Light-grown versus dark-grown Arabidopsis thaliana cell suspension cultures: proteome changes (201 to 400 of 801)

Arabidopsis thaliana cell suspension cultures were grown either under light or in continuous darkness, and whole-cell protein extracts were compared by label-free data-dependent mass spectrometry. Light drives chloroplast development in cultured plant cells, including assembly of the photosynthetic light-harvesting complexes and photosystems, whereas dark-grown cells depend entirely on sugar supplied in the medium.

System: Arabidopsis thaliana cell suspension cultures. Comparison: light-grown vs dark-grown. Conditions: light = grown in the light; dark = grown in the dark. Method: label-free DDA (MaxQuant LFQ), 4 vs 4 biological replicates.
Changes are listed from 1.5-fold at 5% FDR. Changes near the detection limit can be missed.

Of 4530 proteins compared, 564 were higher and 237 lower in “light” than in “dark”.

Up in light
Uncharacterized oxidoreductase At1g06690, chloroplastic (At1g06690): 6.3-fold, 4/4 agree, q=2e-05; Probable carboxylesterase 12 (CXE12): 6.2-fold, 4/4 agree, q=1e-06; Endonuclease 2 (ENDO2): 6-fold, 4/4 agree, q=8e-05; Photosystem I iron-sulfur center (psaC): 5.9-fold, 4/4 agree, q=8e-06; Glutamine synthetase cytosolic isozyme 1-2 (GLN1-2): 5.9-fold, 4/4 agree, q=0.03; Chloroplastic lipocalin (CHL): 5.8-fold, 4/4 agree, q=5e-05; NAD(P)-binding Rossmann-fold superfamily protein (AT4G18810): 5.6-fold, 4/4 agree, q=4e-07; Defensin-like protein 1 (PDF2.3): 5.5-fold, 4/4 agree, q=0.0003; Protein STRICTOSIDINE SYNTHASE-LIKE 11 (SSL11): 5.5-fold, 4/4 agree, q=3e-07; Protein TIC 62, chloroplastic (TIC62): 5.4-fold, 4/4 agree, q=3e-05; Probable plastid-lipid-associated protein 2, chloroplastic (PAP2): 5.4-fold, 4/4 agree, q=1e-06; NADPH-dependent alkenal/one oxidoreductase, chloroplastic (AOR): 5.3-fold, 4/4 agree, q=3e-07; Catalase-3 (CAT3): 5.1-fold, 4/4 agree, q=6e-06; Serine carboxypeptidase-like 7 (SCPL7): 5.1-fold, 4/4 agree, q=0.002; Polygalacturonase inhibitor 2 (PGIP2): 4.9-fold, 4/4 agree, q=6e-08.
UPF0603 protein At1g54780, chloroplastic (At1g54780): 4.9-fold, 4/4 agree, q=2e-05; Fasciclin-like arabinogalactan protein 13 (FLA13): 4.8-fold, 4/4 agree, q=8e-07; Peroxiredoxin Q, chloroplastic (PRXQ): 4.7-fold, 4/4 agree, q=6e-08; Flavonol 3-O-glucosyltransferase (UGT78D2): 4.7-fold, 4/4 agree, q=0.0005; Tocopherol cyclase, chloroplastic (VTE1): 4.6-fold, 4/4 agree, q=2e-06; Rieske (2Fe-2S) domain-containing protein (At1g71500): 4.6-fold, 4/4 agree, q=4e-06; ATP-dependent zinc metalloprotease FTSH 2, chloroplastic (FTSH2): 4.5-fold, 4/4 agree, q=2e-06; ATP-dependent zinc metalloprotease FTSH 8, chloroplastic (FTSH8): 4.4-fold, 4/4 agree, q=3e-05; Saccharopine dehydrogenase (At1g50450): 4.4-fold, 4/4 agree, q=5e-05; Protein TIC 55, chloroplastic (TIC55): 4.2-fold, 4/4 agree, q=5e-07; Protease Do-like 1, chloroplastic (DEGP1): 4.2-fold, 4/4 agree, q=3e-05; Protein TEEBE (TEB): 4.1-fold, 4/4 agree, q=1e-06; Plasma membrane-associated cation-binding protein 1 (PCAP1): 4.1-fold, 4/4 agree, q=0.0009; Calcium-dependent phosphotriesterase superfamily protein (At1g74010): 4.1-fold, 4/4 agree, q=9e-06; Thylakoid lumenal 15 kDa protein 1, chloroplastic (At2g44920): 4.1-fold, 4/4 agree, q=1e-05.
GATA zinc finger protein (At1g28400): 4-fold, 3/3 agree, q=0.0001; ATP-dependent zinc metalloprotease FTSH 5, chloroplastic (FTSH5): 4-fold, 4/4 agree, q=3e-07; Cysteine proteinase RD21A (RD21A): 4-fold, 4/4 agree, q=3e-07; Uncharacterized protein At2g34460, chloroplastic (At2g34460): 4-fold, 4/4 agree, q=1e-05; Nuclear transport factor 2 (NTF2) family protein (AT5G04830): 4-fold, 4/4 agree, q=9e-07; Ferredoxin--NADP reductase, leaf isozyme 1, chloroplastic (LFNR1): 3.9-fold, 4/4 agree, q=2e-06; Inorganic phosphate transporter 1-4 (PHT1-4): 3.8-fold, 3/3 agree, q=0.0001; UDP-glycosyltransferase 71B1 (UGT71B1): 3.8-fold, 4/4 agree, q=0.001; SOUL heme-binding family protein (AT1G17100.1): 3.8-fold, 4/4 agree, q=3e-06; PLC-like phosphodiesterases superfamily protein (At1g49740): 3.8-fold, 4/4 agree, q=3e-05; ABC transporter I family member 20 (ABCI20): 3.7-fold, 4/4 agree, q=6e-05; Triose phosphate/phosphate translocator TPT, chloroplastic (TPT): 3.7-fold, 4/4 agree, q=0.0001; Protein MET1, chloroplastic (MET1): 3.7-fold, 4/4 agree, q=0.0006; Protein STRICTOSIDINE SYNTHASE-LIKE 12 (SSL12): 3.6-fold, 4/4 agree, q=4e-07; PLAT domain-containing protein 1 (PLAT1): 3.6-fold, 4/4 agree, q=6e-06.
Rubredoxin-like superfamily protein (At5g51010): 3.6-fold, 4/4 agree, q=2e-05; Protein THYLAKOID FORMATION 1, chloroplastic (THF1): 3.5-fold, 4/4 agree, q=1e-06; Catalase-2 (CAT2): 3.5-fold, 4/4 agree, q=4e-07; Zeaxanthin epoxidase, chloroplastic (ZEP): 3.5-fold, 4/4 agree, q=0.003; Glycerophosphodiester phosphodiesterase GDPD5 (GDPD5): 3.5-fold, 4/4 agree, q=9e-05; UDP-glycosyltransferase 72B1 (UGT72B1): 3.5-fold, 4/4 agree, q=0.004; Probable plastid-lipid-associated protein 4, chloroplastic (PAP4): 3.4-fold, 4/4 agree, q=2e-05; Endoglucanase 3 (CEL5): 3.4-fold, 4/4 agree, q=0.003; Alpha-galactosidase 1 (AGAL1): 3.4-fold, 4/4 agree, q=3e-06; NAD(P)-binding Rossmann-fold superfamily protein (At2g02400): 3.4-fold, 4/4 agree, q=5e-06; PGR5-like protein 1B, chloroplastic (PGRL1B): 3.4-fold, 4/4 agree, q=2e-05; PsbP domain-containing protein 4, chloroplastic (PPD4): 3.4-fold, 4/4 agree, q=0.0001; Phosphoenolpyruvate carboxylase 2 (PPC2): 3.3-fold, 4/4 agree, q=0.0009; NADPH-dependent aldehyde reductase 2, chloroplastic (ChlADR2): 3.3-fold, 4/4 agree, q=3e-05; Rhodanese-like domain-containing protein 4, chloroplastic (STR4): 3.3-fold, 4/4 agree, q=8e-07.
Ribulose bisphosphate carboxylase/oxygenase activase, chloroplastic (RCA): 3.3-fold, 4/4 agree, q=6e-06; Plastocyanin major isoform, chloroplastic (DRT112): 3.3-fold, 4/4 agree, q=0.001; ATP synthase epsilon chain, chloroplastic (atpE): 3.3-fold, 4/4 agree, q=0.002; ATP synthase subunit b, chloroplastic (atpF): 3.3-fold, 4/4 agree, q=3e-05; Plastid-lipid-associated protein 6, chloroplastic (PAP6): 3.3-fold, 4/4 agree, q=6e-06; Protein HHL1, chloroplastic (HHL1): 3.3-fold, 4/4 agree, q=0.0002; Protein LHCP TRANSLOCATION DEFECT (LTD): 3.2-fold, 4/4 agree, q=4e-06; Acyl carrier protein 4, chloroplastic (ACP4): 3.2-fold, 4/4 agree, q=0.0005; Probable pterin-4-alpha-carbinolamine dehydratase, chloroplastic (ATP1): 3.2-fold, 4/4 agree, q=0.0001; Protein CURVATURE THYLAKOID 1A, chloroplastic (CURT1A): 3.2-fold, 4/4 agree, q=2e-06; Fructose-1,6-bisphosphatase 1, chloroplastic (CFBP1): 3.2-fold, 4/4 agree, q=2e-06; Succinate dehydrogenase assembly factor 2, mitochondrial (SDHAF2): 3.2-fold, 4/4 agree, q=0.03; alpha/beta-Hydrolases superfamily protein (AT3G23570.3): 3.2-fold, 4/4 agree, q=1e-05; alpha/beta-Hydrolases superfamily protein (AT1G35420): 3.2-fold, 4/4 agree, q=9e-05; Glycolate oxidase 1 (GLO1): 3.2-fold, 4/4 agree, q=1e-05.
(thale cress) hypothetical protein (AT5G24165): 3.1-fold, 4/4 agree, q=0.0002; Probable phospholipid hydroperoxide glutathione peroxidase 6, mitochondrial (GPX6): 3.1-fold, 4/4 agree, q=3e-07; Large ribosomal subunit protein uL3c (RPL3A): 3.1-fold, 4/4 agree, q=6e-06; 15-cis-phytoene desaturase, chloroplastic/chromoplastic (PDS): 3.1-fold, 4/4 agree, q=4e-05; PEBP (phosphatidylethanolamine-binding protein) family protein (AT5G01300): 3-fold, 4/4 agree, q=7e-05; Alpha-glucan phosphorylase 2, cytosolic (PHS2): 3-fold, 4/4 agree, q=6e-06; Glutamate--glyoxylate aminotransferase 1 (GGAT1): 3-fold, 4/4 agree, q=4e-06.

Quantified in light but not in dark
Probable pectinesterase/pectinesterase inhibitor 61 (PME61): 4/4 replicates; Pinoresinol reductase 1 (PRR1): 4/4 replicates; Riboflavin biosynthesis protein PYRR, chloroplastic (PYRR): 4/4 replicates; ATP-dependent zinc metalloprotease FTSH 1, chloroplastic (FTSH1): 4/4 replicates; Thylakoid lumenal 29 kDa protein, chloroplastic (TL29): 4/4 replicates; Transcription factor HY5 (HY5): 4/4 replicates; Acetamidase/Formamidase family protein (AT4G37550): 4/4 replicates; FAD/NAD(P)-binding oxidoreductase family protein (At1g57770): 4/4 replicates; Squalene epoxidase 3 (SQE3): 4/4 replicates; PLC-like phosphodiesterases superfamily protein (At4g34920): 4/4 replicates; NADP-dependent glyceraldehyde-3-phosphate dehydrogenase (ALDH11A3): 4/4 replicates; Amino acid transporter ANT1 (ANT1): 4/4 replicates; Acyl-CoA-binding domain-containing protein 3 (ACBP3): 4/4 replicates; Probable cysteine protease RD19C (RD19C): 4/4 replicates; ABC transporter C family member 14 (ABCC14): 4/4 replicates; Thioredoxin-like protein CDSP32, chloroplastic (CDSP32): 4/4 replicates; Protein ACTIVITY OF BC1 COMPLEX KINASE 3, chloroplastic (ABC1K3): 4/4 replicates; Pathogenesis-related thaumatin superfamily protein (AT2G28790): 4/4 replicates; ATP-dependent 6-phosphofructokinase 1 (PFK1): 4/4 replicates; 2-oxoglutarate (2OG) and Fe(II)-dependent oxygenase superfamily protein (AT3G19010): 4/4 replicates; Light-harvesting complex-like protein OHP2, chloroplastic (OHP2): 4/4 replicates; cytochrome P450%2C family 705%2C subfamily A%2C polypeptide 19 (At3g20100): 4/4 replicates; Zinc finger CCCH domain-containing protein 63 (ZFWD2): 4/4 replicates; Eukaryotic aspartyl protease family protein (AT1G03230.1): 4/4 replicates; Cytochrome P450 72A15 (CYP72A15): 4/4 replicates.

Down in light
26S rRNA (cytosine-C(5))-methyltransferase NOP2B (NOP2B): 1.9-fold, 4/4 agree, q=0.002; NADH dehydrogenase [ubiquinone] 1 alpha subcomplex subunit 6 (At3g12260): 1.9-fold, 4/4 agree, q=0.04; Cold shock protein 1 (CSP1): 1.9-fold, 4/4 agree, q=0.004; glycine-rich protein (At1g27090): 1.9-fold, 4/4 agree, q=7e-05; Alkaline/neutral invertase CINV1 (CINV1): 1.9-fold, 4/4 agree, q=0.001; Protein WVD2-like 5 (WDL5): 1.9-fold, 4/4 agree, q=0.04; TFIIB zinc-binding protein (At3g25940): 1.8-fold, 4/4 agree, q=0.002; nucleolar essential protein-like protein (AT3G57000.1): 1.8-fold, 4/4 agree, q=0.002; Protein LIGHT-DEPENDENT SHORT HYPOCOTYLS 10 (LSH10): 1.8-fold, 4/4 agree, q=0.006; Biotin synthase, mitochondrial (BIO2): 1.8-fold, 4/4 agree, q=0.0005; Flotillin-like protein 1 (FLOT1/FLOT2): 1.8-fold, 4/4 agree, q=0.007; DEAD-box ATP-dependent RNA helicase 51 (RH51): 1.8-fold, 4/4 agree, q=0.0003; ribosomal RNA processing-like protein (At5g20600): 1.8-fold, 4/4 agree, q=0.003; Probable protein arginine N-methyltransferase 3 (PRMT3): 1.8-fold, 4/4 agree, q=0.0006; LUC7 related protein (AT5G17440.1): 1.8-fold, 4/4 agree, q=0.001; Phragmoplastin interacting protein 1 (PHIP1): 1.8-fold, 2/2 agree, q=0.02; Tubulin beta-6 chain (TUBB6): 1.8-fold, 4/4 agree, q=0.01.
DNA (cytosine-5)-methyltransferase CMT3 (CMT3): 1.8-fold, 3/3 agree, q=0.003; Probably inactive leucine-rich repeat receptor-like protein kinase IMK2 (IMK2): 1.8-fold, 4/4 agree, q=0.003; Beta-1,3-galactosyltransferase 7 (B3GALT7): 1.8-fold, 2/2 agree, q=0.03; Protein ENHANCER OF LHP1 1 (EOL1): 1.8-fold, 2/2 agree, q=0.009; 18S rRNA (guanine-N(7))-methyltransferase RID2 (RID2): 1.8-fold, 4/4 agree, q=0.007; E3 ubiquitin-protein ligase CSU1 (CSU1): 1.8-fold, 4/4 agree, q=0.02; NADH dehydrogenase [ubiquinone] 1 alpha subcomplex subunit 9, mitochondrial (At2g20360): 1.8-fold, 4/4 agree, q=0.005; Uncharacterized protein At3g06530 (At3g06530): 1.8-fold, 4/4 agree, q=0.007; Ribosomal protein L10 family protein (AT1G25260.1): 1.8-fold, 4/4 agree, q=0.003; Ribosome biogenesis protein WDR12 homolog (WDR12): 1.8-fold, 4/4 agree, q=0.007; High mobility group B protein 4 (HMGB4): 1.8-fold, 4/4 agree, q=0.007; rRNA biogenesis protein RRP5 (RRP5): 1.8-fold, 4/4 agree, q=0.0002; 25S rRNA (cytosine-C(5))-methyltransferase NOP2A (NOP2A): 1.8-fold, 4/4 agree, q=0.004; Large ribosomal subunit protein uL30z (RPL7A): 1.8-fold, 4/4 agree, q=0.003; 26S proteasome non-ATPase regulatory subunit 2 homolog B (RPN1B): 1.8-fold, 4/4 agree, q=0.002; UDP-N-acetylglucosamine diphosphorylase 2 (GLCNAC1PUT2): 1.8-fold, 4/4 agree, q=0.006; Cyclin-H1-1 (CYCH1-1): 1.8-fold, 4/4 agree, q=0.01.
Reticulon-like protein B1 (RTNLB1): 1.7-fold, 4/4 agree, q=0.003; ABC transporter B family member 4 (ABCB4): 1.7-fold, 4/4 agree, q=0.03; Protein MANNAN SYNTHESIS-RELATED 2 (MSR2): 1.7-fold, 4/4 agree, q=0.003; Glutamate decarboxylase 1 (GAD1): 1.7-fold, 4/4 agree, q=6e-05; DNA polymerase V family (AT5G64420.1): 1.7-fold, 4/4 agree, q=0.001; Branched-chain-amino-acid aminotransferase 6 (BCAT6): 1.7-fold, 3/3 agree, q=0.03; embryo sac development arrest 7 (AT3G56990.2): 1.7-fold, 2/2 agree, q=0.02; Mitochondrial import inner membrane translocase subunit PAM16 like 2 (PAM16L2): 1.7-fold, 4/4 agree, q=0.007; GEM-like protein 5 (At5g13200): 1.7-fold, 4/4 agree, q=0.009; RNA-binding (RRM/RBD/RNP motifs) family protein (At5g04600): 1.7-fold, 4/4 agree, q=0.003; Transmembrane 9 superfamily member 12 (TMN12): 1.7-fold, 4/4 agree, q=0.01; Gamma carbonic anhydrase 3, mitochondrial (GAMMACA3): 1.7-fold, 3/3 agree, q=0.02; tubulin beta chain 3 (AT5G62700.1): 1.7-fold, 4/4 agree, q=0.001; Probable galacturonosyltransferase 4 (GAUT4): 1.7-fold, 4/4 agree, q=0.02; Fasciclin-like arabinogalactan protein 1 (FLA1): 1.7-fold, 4/4 agree, q=0.007; Proliferating cellular nuclear antigen 1 (PCNA): 1.7-fold, 4/4 agree, q=0.0001; Probable ribosome biogenesis protein RLP24 (RPL24C): 1.7-fold, 3/3 agree, q=0.02.
PLASMODESMATA CALLOSE-BINDING PROTEIN 4 (PDCB4): 1.7-fold, 3/3 agree, q=0.04; DEAD-box ATP-dependent RNA helicase 7 (RH7): 1.7-fold, 4/4 agree, q=0.003; DExH-box ATP-dependent RNA helicase DExH8 (At2g47680): 1.7-fold, 4/4 agree, q=0.005; nucleolar protein (AT1G63810): 1.7-fold, 4/4 agree, q=0.03; Small ribosomal subunit protein uS3y (RPS3B): 1.7-fold, 3/3 agree, q=0.03; Lung seven transmembrane receptor family protein (AT5G42090.1): 1.7-fold, 4/4 agree, q=0.01; SPFH/Band 7/PHB domain-containing membrane-associated protein family (At2g03510): 1.7-fold, 4/4 agree, q=0.0001; Guanosine nucleotide diphosphate dissociation inhibitor 2 (GDI2): 1.7-fold, 4/4 agree, q=2e-05; pre-rRNA-processing TSR1-like protein (At1g42440): 1.7-fold, 4/4 agree, q=0.001; Protein argonaute 4 (AGO4): 1.7-fold, 4/4 agree, q=0.002; Nucleolar complex-associated protein 2 (NOC2): 1.7-fold, 4/4 agree, q=0.003; Guanine nucleotide-binding protein-like NSN1 (NSN1): 1.6-fold, 4/4 agree, q=0.001; Mitochondrial import inner membrane translocase subunit TIM22-3 (TIM22-3): 1.6-fold, 2/2 agree, q=0.04; VAMP-like protein YKT61 (YKT61): 1.6-fold, 4/4 agree, q=0.003; Serine/threonine-protein phosphatase PP1 isozyme 6 (TOPP6): 1.6-fold, 4/4 agree, q=0.01; Uncharacterized protein (At4g23885): 1.6-fold, 4/4 agree, q=0.009; ADP-ribosylation factor GTPase-activating protein AGD3 (AGD3): 1.6-fold, 4/4 agree, q=0.02.
transcription factor-like protein (At2g46900): 1.6-fold, 4/4 agree, q=0.03; DEAD-box ATP-dependent RNA helicase 9, mitochondrial (RH9): 1.6-fold, 4/4 agree, q=0.002; Histone-lysine N-methyltransferase ASHR2 (ASHR2): 1.6-fold, 4/4 agree, q=0.003; Protein KTI12 homolog (KTI12): 1.6-fold, 2/2 agree, q=0.04; Exostosin family protein (At5g16890): 1.6-fold, 4/4 agree, q=0.02; Inositol-3-phosphate synthase isozyme 2 (IPS2): 1.6-fold, 4/4 agree, q=0.007; DEAD-box ATP-dependent RNA helicase 13 (RH13): 1.6-fold, 4/4 agree, q=0.006; ADP-ribosylation factor C1 (AT3G22950.2): 1.6-fold, 4/4 agree, q=0.04; Protein arginine N-methyltransferase PRMT10 (PRMT10): 1.6-fold, 4/4 agree, q=0.004; Ribosome biogenesis protein BRX1 homolog 1 (BRIX1-1): 1.6-fold, 4/4 agree, q=0.01; PP2A regulatory subunit TAP46 (TAP46): 1.6-fold, 4/4 agree, q=0.01; Pyruvate decarboxylase 1 (PDC1): 1.6-fold, 4/4 agree, q=0.02; transducin family protein / WD-40 repeat family protein (AT4G04940): 1.6-fold, 4/4 agree, q=0.003; transcription factor IIIB (AT4G17010.1): 1.6-fold, 4/4 agree, q=0.01.

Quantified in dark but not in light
Vacuolar protein sorting-associated protein 36 (VPS36): 4/4 replicates; Mitochondrial transcription termination factor family protein (AT1G62110.1): 4/4 replicates; Acyl carrier protein 3, mitochondrial (MTACP2): 4/4 replicates; E3 ubiquitin-protein ligase UPL6 (UPL6): 4/4 replicates; Histone-lysine N-methyltransferase EZA1 (EZA1): 4/4 replicates; Protein kinase family protein (AT5G09890): 4/4 replicates; LysM domain-containing GPI-anchored protein 3 (LYM3): 4/4 replicates; Ribosomal protein L1p/L10e family (At2g42650): 4/4 replicates; Glucan endo-1,3-beta-glucosidase 2 (At1g66250): 4/4 replicates; pre-mRNA cleavage complex 2 Pcf11-like protein (AT2G36480): 4/4 replicates; Chromatin structure-remodeling complex protein BSH (BSH): 4/4 replicates.